# Citrate synthase (CIT1), Candida albicans

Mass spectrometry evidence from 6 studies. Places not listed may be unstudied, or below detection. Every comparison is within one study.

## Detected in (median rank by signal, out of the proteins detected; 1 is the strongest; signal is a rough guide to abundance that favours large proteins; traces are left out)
bone marrow-derived macrophages (Mus musculus with Candida albicans) — #97 of 9300 (1 study)
cultured cells — #62 of 3600 (3 studies, 31 to 65)

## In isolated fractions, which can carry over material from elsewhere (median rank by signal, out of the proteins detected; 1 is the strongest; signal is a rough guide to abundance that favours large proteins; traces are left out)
cultured cells, mitochondria — #19 of 2000 (1 study)
biofilm, extracellular vesicles — #18 of 400 (1 study)